== Hydroxycarboxylic acid receptor 3 (HCAR3), Homo sapiens ==

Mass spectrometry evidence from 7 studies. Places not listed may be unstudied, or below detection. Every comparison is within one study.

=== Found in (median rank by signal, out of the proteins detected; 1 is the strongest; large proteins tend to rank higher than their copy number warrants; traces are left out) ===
subcutaneous adipose tissue  #2700 of 3900 (1 study)
thoracic aorta  #3800 of 6800 (1 study)

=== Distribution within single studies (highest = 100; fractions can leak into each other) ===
adipocytes 100, white adipose tissue 56, stromal vascular fraction 25

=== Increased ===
human induced pluripotent stem cells differentiated into keratinocytes in culture | day 17 of differentiation vs day 0 | quantified only in Day 17 (n=5)
early-stage non-small cell lung cancer tumours | squamous cell carcinoma vs adenocarcinoma | 1.8-fold (n=32)
in vitro polarized macrophages derived from blood monocytes of healthy donors | M1 polarization (LPS + IFN-gamma) vs M2 polarization (IL-4 + IL-13) | quantified only in M1 macrophages (n=3)
in vitro differentiated human SGBS adipocytes | rosiglitazone vs DMSO (4 days) | 2.4-fold (n=4)
in vitro differentiated human SGBS adipocytes | 10 µM AKR1C1 inhibitor vs DMSO (4 days) | 2.2-fold (n=4)
in vitro differentiated human SGBS adipocytes | 10 µM TBBPS vs DMSO (4 days) | 2.8-fold (n=4)
in vitro differentiated human SGBS adipocytes | 10 µM TCBPA vs DMSO (4 days) | 1.5-fold (n=4); this study has 4 more such comparisons

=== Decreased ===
early-stage non-small cell lung cancer tumours | large cell neuroendocrine carcinoma vs adenocarcinoma | 1.6-fold (n=10)

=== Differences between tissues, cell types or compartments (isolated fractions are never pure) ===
Homo sapiens | primary adipocytes vs stromal vascular fraction | 3.7-fold higher (n=7)
Homo sapiens | whole adipose tissue vs stromal vascular fraction | 2.3-fold higher (n=7)